**IDP2 – Isocitrate dehydrogenase in Candida albicans**

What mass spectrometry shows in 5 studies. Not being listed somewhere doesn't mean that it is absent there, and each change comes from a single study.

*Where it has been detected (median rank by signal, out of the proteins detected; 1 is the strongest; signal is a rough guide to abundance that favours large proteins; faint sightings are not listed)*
* bone marrow-derived macrophages (Mus musculus with Candida albicans): #300 of 9300 (1 study)
* cultured cells: #780 of 3600 (3 studies, 260 to 1200)

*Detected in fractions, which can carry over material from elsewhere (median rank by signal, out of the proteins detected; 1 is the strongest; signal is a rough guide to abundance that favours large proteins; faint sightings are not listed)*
* biofilm, extracellular vesicles: #14 of 400 (1 study)

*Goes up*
* Spider medium vs YNB minimal medium, in Candida albicans SC5314 cells: 3.4x (n=4)

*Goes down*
* gid5 deletion vs wild type, in Candida albicans cells: 1.7x (n=3)